**Proteome of human CD8+ T cell clones specific for the cancer antigens SSX-2 and NY-ESO-1 (rows 1–406 of 2846)**

Human CD8+ cytotoxic T cell clones recognising the cancer-testis antigens SSX-2 or NY-ESO-1 were profiled as whole-cell lysates. Paired clones either expressing or lacking CD103, an integrin that marks tissue-resident memory T cells, were left unstimulated or activated through the T cell receptor with anti-CD3/CD28 for 3 or 6 hours. CD103 is usually paired with integrin β7, but the study reports that in a subset of these T cells it instead heterodimerises with integrin β3. Monensin and brefeldin A were added to block secretion so that cytokines and cytotoxic proteins stayed inside the cells. This page pools all of these clones and conditions.

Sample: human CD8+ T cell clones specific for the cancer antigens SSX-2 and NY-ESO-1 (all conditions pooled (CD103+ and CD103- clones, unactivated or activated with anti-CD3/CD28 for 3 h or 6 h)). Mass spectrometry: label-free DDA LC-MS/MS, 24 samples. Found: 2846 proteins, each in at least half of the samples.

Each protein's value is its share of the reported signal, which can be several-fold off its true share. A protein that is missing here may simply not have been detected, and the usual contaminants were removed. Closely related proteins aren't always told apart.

rank	gene_name	name	abundance (%)
1	ACTB/POTEF/POTEKP	Actin, cytoplasmic 1	12
2	GAPDH/GAPDHS	Glyceraldehyde-3-phosphate dehydrogenase	3.2
3	PFN1	Profilin-1	3.2
4	GZMA	Granzyme A	1.8
5	H4C1	Histone H4	1.6
6	ENO1/DSG3	Alpha-enolase	1.5
7	LCP1/ASPA	Plastin-2	1.3
8	CORO1A	Coronin-1A	1.3
9	TPI1	Triosephosphate isomerase	0.94
10	EEF1A1P5/EEF1A2	Putative elongation factor 1-alpha-like 3	0.9
11	VIM/DES/NEFL	Vimentin	0.79
12	CFL1/CFL2	Cofilin-1	0.76
13	PGK1/EFCAB10	Phosphoglycerate kinase 1	0.76
14	PPIA/PPIAL4A/PPIAL4E	Peptidyl-prolyl cis-trans isomerase A	0.76
15	PKM	Pyruvate kinase PKM	0.71
16	ARHGDIB	Rho GDP-dissociation inhibitor 2	0.68
17	TUBB/TUBB8B/TUBB1	Tubulin beta chain	0.68
18	LGALS1	Galectin-1	0.6
19	H3C15/H3-4	Histone H3.2	0.58
20	HNRNPA2B1	Heterogeneous nuclear ribonucleoproteins A2/B1	0.57
21	RPS27A/UBB	Ubiquitin-ribosomal protein eS31 fusion protein	0.55
22	LDHB	L-lactate dehydrogenase B chain	0.52
23	CAP1/CAP2	Adenylyl cyclase-associated protein 1	0.52
24	LDHA/LDHAL6B/LDHC	L-lactate dehydrogenase A chain	0.51
25	MSN	Moesin	0.51
26	ATP5F1B	ATP synthase F(1) complex subunit beta, mitochondrial	0.45
27	CALR	Calreticulin	0.45
28	ALDOA/ALDOB	Fructose-bisphosphate aldolase A	0.44
29	H3-3A	Histone H3.3	0.43
30	ATP5F1A	ATP synthase F(1) complex subunit alpha, mitochondrial	0.43
31	ANXA1	Annexin A1	0.43
32	HSPA8/HSPA2	Heat shock cognate 71 kDa protein	0.42
33	MDH2/CYP2D7	Malate dehydrogenase, mitochondrial	0.41
34	ANXA6	Annexin A6	0.41
35	COTL1	Coactosin-like protein	0.38
36	ARHGDIA	Rho GDP-dissociation inhibitor 1	0.37
37	HMGB1/HMGB1P1	High mobility group protein B1	0.37
38	VDAC1	Non-selective voltage-gated ion channel VDAC1	0.36
39	LSP1	Lymphocyte-specific protein 1	0.36
40	HNRNPU	Heterogeneous nuclear ribonucleoprotein U	0.34
41	NPM1	Nucleophosmin	0.33
42	HSP90AA1/HSP90AA2P/HSP90AA5P/…	Heat shock protein HSP 90-alpha	0.32
43	EEF2	Elongation factor 2	0.3
44	H1-5	Histone H1.5	0.3
45	ACTR3/ACTR3B/ACTR3C	Actin-related protein 3	0.3
46	GPI/SIX5	Glucose-6-phosphate isomerase	0.3
47	HNRNPA1/HNRNPA1L2	Heterogeneous nuclear ribonucleoprotein A1	0.3
48	HSPD1	60 kDa heat shock protein, mitochondrial	0.29
49	HMGB2	High mobility group protein B2	0.29
50	HSPA5/UTS2	Endoplasmic reticulum chaperone BiP	0.28
51	WDR1	WD repeat-containing protein 1	0.27
52	RAC2/RAC3	Ras-related C3 botulinum toxin substrate 2	0.27
53	ACTN4	Alpha-actinin-4	0.27
54	HSP90AB1/HSP90AB3P/HSP90AB2P	Heat shock protein HSP 90-beta	0.27
55	HLA-B	HLA class I histocompatibility antigen, B alpha chain	0.27
56	PPIB	Peptidyl-prolyl cis-trans isomerase B	0.27
57	PGAM1/PGAM4/PGAM2	Phosphoglycerate mutase 1	0.26
58	PDIA3	Protein disulfide-isomerase A3	0.26
59	YWHAZ	14-3-3 protein zeta/delta	0.26
60	CLIC1	Chloride intracellular channel protein 1	0.25
61	EIF4A3	Eukaryotic initiation factor 4A-III	0.25
62	PRDX2	Peroxiredoxin-2	0.25
63	SET/SETSIP	Protein SET	0.25
64	ARPC2	Actin-related protein 2/3 complex subunit 2	0.24
65	OARD1	ADP-ribose glycohydrolase OARD1	0.24
66	MYH9	Myosin-9	0.23
67	CDC42	Cell division control protein 42 homolog	0.23
68	GSTP1	Glutathione S-transferase P	0.22
69	SERPINB1/SERPINI2	Leukocyte elastase inhibitor	0.22
70	CFAP44	Cilia- and flagella-associated protein 44	0.21
71	ACLY	ATP-citrate synthase	0.21
72	HNRNPK	Heterogeneous nuclear ribonucleoprotein K	0.21
73	CTSD	Cathepsin D	0.21
74	ARF1/ARF3/LIPM/…	ADP-ribosylation factor 1	0.21
75	CEP350	Centrosome-associated protein 350	0.2
76	SUB1	Activated RNA polymerase II transcriptional coactivator p15	0.2
77	ANXA5	Annexin A5	0.2
78	ACTR2	Actin-related protein 2	0.2
79	PEBP1	Phosphatidylethanolamine-binding protein 1	0.19
80	CTSC	Dipeptidyl peptidase 1	0.19
81	HSP90B1/HSP90B2P	Endoplasmin	0.19
82	CA1	Carbonic anhydrase 1	0.19
83	PTBP1/PTBP2	Polypyrimidine tract-binding protein 1	0.18
84	SOD1	Superoxide dismutase [Cu-Zn]	0.18
85	TKT/IRX2-DT	Transketolase	0.18
86	ACAA2	3-ketoacyl-CoA thiolase, mitochondrial	0.18
87	PTPRC	Receptor-type tyrosine-protein phosphatase C	0.17
88	IQGAP1	Ras GTPase-activating-like protein IQGAP1	0.17
89	PRDX1	Peroxiredoxin-1	0.17
90	HNRNPD	Heterogeneous nuclear ribonucleoprotein D0	0.17
91	LMNB1	Lamin-B1	0.17
92	GLO1	Lactoylglutathione lyase	0.17
93	EIF5A/EIF5AL1/EIF5A2	Eukaryotic translation initiation factor 5A-1	0.17
94	VDAC3	Non-selective voltage-gated ion channel VDAC3	0.17
95	IDH2	Isocitrate dehydrogenase [NADP], mitochondrial	0.17
96	ARPC1B	Actin-related protein 2/3 complex subunit 1B	0.16
97	ITGAL	Integrin alpha-L	0.16
98	ANXA2/ANXA2P2	Annexin A2	0.16
99	RACK1	Small ribosomal subunit protein RACK1	0.16
100	RAN	GTP-binding nuclear protein Ran	0.16
101	PRDX3	Thioredoxin-dependent peroxide reductase, mitochondrial	0.16
102	SLC25A3	Solute carrier family 25 member 3	0.15
103	XRCC5	X-ray repair cross-complementing protein 5	0.15
104	GDI2	Rab GDP dissociation inhibitor beta	0.15
105	PHB2	Prohibitin-2	0.15
106	P4HB	Protein disulfide-isomerase	0.15
107	NCL/COL14A1/SF3B6	Nucleolin	0.15
108	ALOX5AP	Arachidonate 5-lipoxygenase-activating protein	0.15
109	SLC25A5/SLC25A31	ADP/ATP translocase 2	0.15
110	ITGB2/ITGB5	Integrin beta-2	0.15
111	ARL6IP5	PRA1 family protein 3	0.15
112	RPS3	Small ribosomal subunit protein uS3	0.14
113	EVL/ENAH	Ena/VASP-like protein	0.14
114	GNAI2/GNAI1	Guanine nucleotide-binding protein G(i) subunit alpha-2	0.14
115	HNRNPA3	Heterogeneous nuclear ribonucleoprotein A3	0.14
116	CAPZA1	F-actin-capping protein subunit alpha-1	0.14
117	LASP1	LIM and SH3 domain protein 1	0.14
118	TUBB4B/TUBB8	Tubulin beta-4B chain	0.14
119	HSPE1	10 kDa heat shock protein, mitochondrial	0.13
120	CS	Citrate synthase, mitochondrial	0.13
121	PTMA	Prothymosin alpha	0.13
122	NME2/NME2P1	Nucleoside diphosphate kinase B	0.13
123	DPP4	Dipeptidyl peptidase 4	0.13
124	RPS7	Small ribosomal subunit protein eS7	0.13
125	S100A4	Protein S100-A4	0.13
126	HLA-A	HLA class I histocompatibility antigen, A alpha chain	0.13
127	CANX	Calnexin	0.13
128	HNRNPL	Heterogeneous nuclear ribonucleoprotein L	0.13
129	TUBA4A	Tubulin alpha-4A chain	0.12
130	TAGLN2/TAGLN3	Transgelin-2	0.12
131	PCBP1/PCBP3	Poly(rC)-binding protein 1	0.12
132	TPT1	Translationally-controlled tumor protein	0.12
133	VDAC2	Non-selective voltage-gated ion channel VDAC2	0.12
134	TXN	Thioredoxin	0.12
135	TLN1/TLN2/KCNK15	Talin-1	0.12
136	PDIA6	Protein disulfide-isomerase A6	0.12
137	MYL6/MYL1/MYL6B	Myosin light polypeptide 6	0.12
138	PSME1	Proteasome activator complex subunit 1	0.12
139	HNRNPF	Heterogeneous nuclear ribonucleoprotein F	0.12
140	PARK7	Parkinson disease protein 7	0.12
141	CAPZB	F-actin-capping protein subunit beta	0.12
142	XRCC6/RORC	X-ray repair cross-complementing protein 6	0.11
143	TPM3/TPM1	Tropomyosin alpha-3 chain	0.11
144	HCLS1	Hematopoietic lineage cell-specific protein	0.11
145	PSMB1	Proteasome subunit beta type-1	0.11
146	BAX	Apoptosis regulator BAX	0.11
147	MDH1	Malate dehydrogenase, cytoplasmic	0.11
148	SMC1A	Structural maintenance of chromosomes protein 1A	0.11
149	PSME2	Proteasome activator complex subunit 2	0.11
150	RPL6	Large ribosomal subunit protein eL6	0.11
151	STOM/STOML3	Stomatin	0.11
152	HLA-C	HLA class I histocompatibility antigen, C alpha chain	0.11
153	RAB1B/RAB1C	Ras-related protein Rab-1B	0.1
154	PNP	Purine nucleoside phosphorylase	0.1
155	PSMA2	Proteasome subunit alpha type-2	0.1
156	RPSA	Small ribosomal subunit protein uS2	0.1
157	GANAB	Neutral alpha-glucosidase AB	0.1
158	SQOR	Sulfide:quinone oxidoreductase, mitochondrial	0.1
159	SEPTIN1	Septin-1	0.1
160	VCP/KATNAL2	Transitional endoplasmic reticulum ATPase	0.1
161	ATP5F1C	ATP synthase F(1) complex subunit gamma, mitochondrial	0.098
162	UBA1	Ubiquitin-like modifier-activating enzyme 1	0.096
163	AHNAK/NRIP1	Neuroblast differentiation-associated protein AHNAK	0.096
164	CALM1/CALML3/TNNC2	Calmodulin-1	0.095
165	GLUD1/GLUD2	Glutamate dehydrogenase 1, mitochondrial	0.094
166	TMPO	Lamina-associated polypeptide 2, isoforms beta/gamma	0.093
167	RPS19	Small ribosomal subunit protein eS19	0.093
168	ANP32B	Acidic leucine-rich nuclear phosphoprotein 32 family member B	0.092
169	FERMT3	Fermitin family homolog 3	0.091
170	SEPTIN7/SEPTIN14	Septin-7	0.091
171	MT-CO2	Cytochrome c oxidase subunit 2	0.091
172	CLTC/CLTCL1	Clathrin heavy chain 1	0.09
173	SEPTIN6	Septin-6	0.09
174	SUN2	SUN domain-containing protein 2	0.089
175	GZMB	Granzyme B	0.088
176	C1QBP	Complement component 1 Q subcomponent-binding protein, mitochondrial	0.087
177	HK1/HK2/HKDC1/…	Hexokinase-1	0.085
178	EEF1G	Elongation factor 1-gamma	0.085
179	ECH1	Delta(3,5)-Delta(2,4)-dienoyl-CoA isomerase, mitochondrial	0.085
180	PSMA7/PSMA8	Proteasome subunit alpha type-7	0.084
181	IQGAP2	Ras GTPase-activating-like protein IQGAP2	0.084
182	LAMP1	Lysosome-associated membrane glycoprotein 1	0.083
183	PSMA5	Proteasome subunit alpha type-5	0.083
184	SERBP1	SERPINE1 mRNA-binding protein 1	0.083
185	HSPA1A/HSPA7	Heat shock 70 kDa protein 1A	0.082
186	RPL9	Large ribosomal subunit protein uL6	0.082
187	DDX39B	Spliceosome RNA helicase DDX39B	0.081
188	RPS14	Small ribosomal subunit protein uS11	0.08
189	CD8A	T-cell surface glycoprotein CD8 alpha chain	0.08
190	CAPG	Macrophage-capping protein	0.08
191	RPL18	Large ribosomal subunit protein eL18	0.08
192	KHDRBS1	KH domain-containing, RNA-binding, signal transduction-associated protein 1	0.08
193	RPLP0/RPLP0P6	Large ribosomal subunit protein uL10	0.079
194	CAPN1	Calpain-1 catalytic subunit	0.079
195	PSMB4	Proteasome subunit beta type-4	0.079
196	CCT3	T-complex protein 1 subunit gamma	0.079
197	PRDX6	Peroxiredoxin-6	0.078
198	GSTK1	Glutathione S-transferase kappa 1	0.078
199	PSMB8	Proteasome subunit beta type-8	0.078
200	HSPA9	Stress-70 protein, mitochondrial	0.078
201	ILF2	Interleukin enhancer-binding factor 2	0.078
202	HSD17B10	3-hydroxyacyl-CoA dehydrogenase type-2	0.078
203	RPL3	Large ribosomal subunit protein uL3	0.078
204	PA2G4	Proliferation-associated protein 2G4	0.078
205	CCT4	T-complex protein 1 subunit delta	0.077
206	HDGF	Hepatoma-derived growth factor	0.077
207	SURF4	Surfeit locus protein 4	0.076
208	DDOST	Dolichyl-diphosphooligosaccharide--protein glycosyltransferase 48 kDa subunit	0.076
209	HNRNPH1	Heterogeneous nuclear ribonucleoprotein H	0.075
210	TPP1	Tripeptidyl-peptidase 1	0.075
211	SUMO4/SUMO3	Small ubiquitin-related modifier 4	0.075
212	PHB1	Prohibitin 1	0.075
213	TMED2	Transmembrane emp24 domain-containing protein 2	0.074
214	PSMB10	Proteasome subunit beta type-10	0.074
215	RPL5	Large ribosomal subunit protein uL18	0.073
216	DBNL	Drebrin-like protein	0.073
217	RPS8	Small ribosomal subunit protein eS8	0.072
218	UQCRC2	Cytochrome b-c1 complex subunit 2, mitochondrial	0.072
219	SSR4	Translocon-associated protein subunit delta	0.072
220	RPN2	Dolichyl-diphosphooligosaccharide--protein glycosyltransferase subunit 2	0.071
221	RAP1B/RAP1BL	Ras-related protein Rap-1b	0.071
222	RHOA	Transforming protein RhoA	0.071
223	SFPQ	Splicing factor, proline- and glutamine-rich	0.07
224	HNRNPM	Heterogeneous nuclear ribonucleoprotein M	0.07
225	LMAN2	Vesicular integral-membrane protein VIP36	0.07
226	GSR	Glutathione reductase, mitochondrial	0.07
227	GOT2	Aspartate aminotransferase, mitochondrial	0.07
228	CAPN2	Calpain-2 catalytic subunit	0.07
229	PSMB9	Proteasome subunit beta type-9	0.07
230	SAMHD1	Deoxynucleoside triphosphate triphosphohydrolase SAMHD1	0.069
231	XPO1	Exportin-1	0.069
232	RPS15A	Small ribosomal subunit protein uS8	0.068
233	MIF	Macrophage migration inhibitory factor	0.068
234	MVP	Major vault protein	0.068
235	RPL29	Large ribosomal subunit protein eL29	0.068
236	RPL22	Large ribosomal subunit protein eL22	0.067
237	CNN2	Calponin-2	0.067
238	CCT7	T-complex protein 1 subunit eta	0.066
239	NME1	Nucleoside diphosphate kinase A	0.066
240	SH3BGRL3	SH3 domain-binding glutamic acid-rich-like protein 3	0.066
241	ATP5MC1	ATP synthase F(0) complex subunit C1, mitochondrial	0.066
242	RAP1A	Ras-related protein Rap-1A	0.065
243	RPL7A	Large ribosomal subunit protein eL8	0.065
244	CCT2	T-complex protein 1 subunit beta	0.065
245	YWHAB	14-3-3 protein beta/alpha	0.065
246	ARPC5	Actin-related protein 2/3 complex subunit 5	0.065
247	EIF4A1	Eukaryotic initiation factor 4A-I	0.065
248	CAPNS1/CAPNS2	Calpain small subunit 1	0.065
249	ARHGAP20	Rho GTPase-activating protein 20	0.065
250	ETFA	Electron transfer flavoprotein subunit alpha, mitochondrial	0.064
251	SRSF3	Serine/arginine-rich splicing factor 3	0.064
252	PDIA4	Protein disulfide-isomerase A4	0.064
253	RPS2	Small ribosomal subunit protein uS5	0.064
254	CSTB	Cystatin-B	0.064
255	PSMA6	Proteasome subunit alpha type-6	0.064
256	RPL4	Large ribosomal subunit protein uL4	0.064
257	HADHA	Trifunctional enzyme subunit alpha, mitochondrial	0.064
258	ACAT1	Acetyl-CoA acetyltransferase, mitochondrial	0.064
259	H1-10	Histone H1.10	0.063
260	HNRNPC	Heterogeneous nuclear ribonucleoproteins C1/C2	0.063
261	TUFM	Elongation factor Tu, mitochondrial	0.063
262	UQCRC1	Cytochrome b-c1 complex subunit 1, mitochondrial	0.063
263	LPXN	Leupaxin	0.062
264	PARP1	Poly [ADP-ribose] polymerase 1	0.062
265	NONO	Non-POU domain-containing octamer-binding protein	0.062
266	FH	Fumarate hydratase, mitochondrial	0.062
267	CYB5B	Cytochrome b5 type B	0.062
268	PSMA4	Proteasome subunit alpha type-4	0.061
269	PRDX5	Peroxiredoxin-5, mitochondrial	0.061
270	RPL7	Large ribosomal subunit protein uL30	0.061
271	S100A11	Protein S100-A11	0.061
272	RPL11	Large ribosomal subunit protein uL5	0.061
273	COPS7B	COP9 signalosome complex subunit 7b	0.061
274	TUBA1A/TUBA3C/TUBA3E	Tubulin alpha-1A chain	0.061
275	PSMA1	Proteasome subunit alpha type-1	0.061
276	ILF3	Interleukin enhancer-binding factor 3	0.061
277	ATP1A1/ATP1A3/ATP1A4/…	Sodium/potassium-transporting ATPase subunit alpha-1	0.061
278	ERO1A	ERO1-like protein alpha	0.06
279	HADHB	Trifunctional enzyme subunit beta, mitochondrial	0.06
280	MGST3	Glutathione S-transferase 3, mitochondrial	0.06
281	ESYT1	Extended synaptotagmin-1	0.06
282	LAP3	Cytosol aminopeptidase	0.06
283	TWF2	Twinfilin-2	0.06
284	YWHAQ	14-3-3 protein theta	0.06
285	RPN1	Dolichyl-diphosphooligosaccharide--protein glycosyltransferase subunit 1	0.059
286	SLC25A6	ADP/ATP translocase 3	0.059
287	SFXN1	Sideroflexin-1	0.059
288	SEPTIN9	Septin-9	0.059
289	IFI16/TET2	Gamma-interferon-inducible protein 16	0.059
290	RPS27L	Ribosomal protein eS27-like	0.059
291	FLNA	Filamin-A	0.058
292	NHERF1	Na(+)/H(+) exchange regulatory cofactor NHE-RF1	0.058
293	ARF6/TRIM23	ADP-ribosylation factor 6	0.058
294	FKBP1A	Peptidyl-prolyl cis-trans isomerase FKBP1A	0.058
295	KCNAB2	Voltage-gated potassium channel subunit beta-2	0.057
296	PSMB3	Proteasome subunit beta type-3	0.057
297	SLC2A3/SLC2A14	Solute carrier family 2, facilitated glucose transporter member 3	0.057
298	DHX9	ATP-dependent RNA helicase A	0.057
299	KPNB1	Importin subunit beta-1	0.057
300	COX4I1	Cytochrome c oxidase subunit 4 isoform 1, mitochondrial	0.056
301	RPL15	Large ribosomal subunit protein eL15	0.056
302	MATR3	Matrin-3	0.056
303	GZMK	Granzyme K	0.056
304	EZR	Ezrin	0.056
305	STIP1	Stress-induced-phosphoprotein 1	0.056
306	PTPRCAP	Protein tyrosine phosphatase receptor type C-associated protein	0.056
307	HNRNPR	Heterogeneous nuclear ribonucleoprotein R	0.055
308	RPL8	Large ribosomal subunit protein uL2	0.055
309	SERPINB6	Serpin B6	0.055
310	ACTR1A	Alpha-centractin	0.055
311	ANXA4	Annexin A4	0.055
312	CD3E	T-cell surface glycoprotein CD3 epsilon chain	0.054
313	CYRIB	CYFIP-related Rac1 interactor B	0.054
314	MYO1G	Unconventional myosin-Ig	0.054
315	TAP1	Antigen peptide transporter 1	0.054
316	CCT8	T-complex protein 1 subunit theta	0.054
317	ANP32A/ANP32D/ANP32CP	Acidic leucine-rich nuclear phosphoprotein 32 family member A	0.054
318	DLD	Dihydrolipoyl dehydrogenase, mitochondrial	0.054
319	TALDO1	Transaldolase	0.054
320	LCK	Tyrosine-protein kinase Lck	0.053
321	CCT6A	T-complex protein 1 subunit zeta	0.053
322	RPS4X	Small ribosomal subunit protein eS4, X isoform	0.053
323	SRSF2/SRSF8	Serine/arginine-rich splicing factor 2	0.053
324	DPYSL2/CRMP1	Dihydropyrimidinase-related protein 2	0.052
325	EWSR1	RNA-binding protein EWS	0.052
326	HLA-DRA/HLA-DQA2	HLA class II histocompatibility antigen, DR alpha chain	0.052
327	PSMA3	Proteasome subunit alpha type-3	0.052
328	ARPC4	Actin-related protein 2/3 complex subunit 4	0.052
329	RPLP2	Large ribosomal subunit protein P2	0.052
330	CD2	T-cell surface antigen CD2	0.052
331	LBR	Delta(14)-sterol reductase LBR	0.052
332	RPS20	Small ribosomal subunit protein uS10	0.052
333	TOR1AIP1/TOR1AIP2	Torsin-1A-interacting protein 1	0.052
334	IL16	Pro-interleukin-16	0.051
335	DDX17	Probable ATP-dependent RNA helicase DDX17	0.051
336	SSBP1	Single-stranded DNA-binding protein, mitochondrial	0.051
337	RPS6	Small ribosomal subunit protein eS6	0.051
338	MYL12B/MYL9	Myosin regulatory light chain 12B	0.051
339	IMMT	MICOS complex subunit MIC60	0.051
340	FUS	RNA-binding protein FUS	0.05
341	GALM	Galactose mutarotase	0.05
342	PRKCSH	Glucosidase 2 subunit beta	0.05
343	HNRNPCL2	Heterogeneous nuclear ribonucleoprotein C-like 2	0.05
344	WARS1	Tryptophan--tRNA ligase, cytoplasmic	0.049
345	ACO2	Aconitate hydratase, mitochondrial	0.049
346	RBBP4	Histone-binding protein RBBP4	0.049
347	SDHA	Succinate dehydrogenase [ubiquinone] flavoprotein subunit, mitochondrial	0.049
348	RPS3A	Small ribosomal subunit protein eS1	0.049
349	HNRNPH2	Heterogeneous nuclear ribonucleoprotein H2	0.049
350	UGP2	UTP--glucose-1-phosphate uridylyltransferase	0.049
351	HEXB	Beta-hexosaminidase subunit beta	0.048
352	CCT5	T-complex protein 1 subunit epsilon	0.048
353	LMAN1	Protein ERGIC-53	0.048
354	APEX1	DNA repair nuclease/redox regulator APEX1	0.048
355	CORO7	Coronin-7	0.048
356	RPS16	Small ribosomal subunit protein uS9	0.048
357	ERAP1	Endoplasmic reticulum aminopeptidase 1	0.048
358	CNDP2	Cytosolic non-specific dipeptidase	0.047
359	SRSF1	Serine/arginine-rich splicing factor 1	0.047
360	RPS5	Small ribosomal subunit protein uS7	0.047
361	ACADVL	Very long-chain specific acyl-CoA dehydrogenase, mitochondrial	0.047
362	SYNCRIP	Heterogeneous nuclear ribonucleoprotein Q	0.047
363	HNRNPA0	Heterogeneous nuclear ribonucleoprotein A0	0.047
364	RPL27	Large ribosomal subunit protein eL27	0.047
365	STAT1	Signal transducer and activator of transcription 1-alpha/beta	0.047
366	RPL13	Large ribosomal subunit protein eL13	0.046
367	SND1	Staphylococcal nuclease domain-containing protein 1	0.046
368	TMED10	Transmembrane emp24 domain-containing protein 10	0.046
369	STRBP	Spermatid perinuclear RNA-binding protein	0.046
370	HLA-DPA1	HLA class II histocompatibility antigen, DP alpha 1 chain	0.046
371	NAP1L4	Nucleosome assembly protein 1-like 4	0.045
372	CAND1	Cullin-associated NEDD8-dissociated protein 1	0.045
373	SSR1	Translocon-associated protein subunit alpha	0.045
374	HP1BP3	Heterochromatin protein 1-binding protein 3	0.045
375	GATD3B	Glutamine amidotransferase-like class 1 domain-containing protein 3B, mitochondrial	0.044
376	SLC25A11	Mitochondrial 2-oxoglutarate/malate carrier protein	0.044
377	NAP1L1	Nucleosome assembly protein 1-like 1	0.044
378	ARPC3	Actin-related protein 2/3 complex subunit 3	0.044
379	SEPTIN2	Septin-2	0.044
380	UBE2N/UBE2NL	Ubiquitin-conjugating enzyme E2 N	0.044
381	RPL19	Large ribosomal subunit protein eL19	0.044
382	WAS	Actin nucleation-promoting factor WAS	0.044
383	PCBP2	Poly(rC)-binding protein 2	0.044
384	UBE2V1	Ubiquitin-conjugating enzyme E2 variant 1	0.044
385	GIMAP1	GTPase IMAP family member 1	0.043
386	YBX1/YBX3	Y-box-binding protein 1	0.043
387	GNB1/GNB3/GNB4	Guanine nucleotide-binding protein G(I)/G(S)/G(T) subunit beta-1	0.043
388	PGD	6-phosphogluconate dehydrogenase, decarboxylating	0.043
389	S100A6	Protein S100-A6	0.043
390	NACA/NACA4P	Nascent polypeptide-associated complex subunit alpha, muscle-specific form	0.043
391	CBX3	Chromobox protein homolog 3	0.042
392	ADH5	Alcohol dehydrogenase class-3	0.042
393	OSTF1	Osteoclast-stimulating factor 1	0.042
394	S100A10	Protein S100-A10	0.042
395	SRP14	Signal recognition particle 14 kDa protein	0.042
396	CAT	Catalase	0.042
397	SPCS2	Signal peptidase complex subunit 2	0.042
398	MX1	Interferon-induced GTP-binding protein Mx1	0.042
399	RPL12	Large ribosomal subunit protein uL11	0.042
400	B2M	Beta-2-microglobulin	0.041
401	RAB7A	Ras-related protein Rab-7a	0.041
402	FMNL1	Formin-like protein 1	0.041
403	RPL31	Large ribosomal subunit protein eL31	0.041
404	HNRNPUL2	Heterogeneous nuclear ribonucleoprotein U-like protein 2	0.041
405	SNRPD1	Small nuclear ribonucleoprotein Sm D1	0.041
406	ANP32E	Acidic leucine-rich nuclear phosphoprotein 32 family member E	0.041

Actin and glycolytic enzymes (GAPDH, enolase, triosephosphate isomerase, phosphoglycerate kinase, pyruvate kinase, lactate dehydrogenases) dominate the top, as is typical of cultured, proliferating T cells that rely heavily on glycolysis. The cytotoxic protease granzyme A ranks among the most abundant proteins, alongside leukocyte cytoskeletal regulators such as coronin-1A, plastin-2, Rho GDP-dissociation inhibitor 2 and lymphocyte-specific protein 1. Because secretion was blocked, proteins that T cells normally release may be over-represented compared with untreated cells.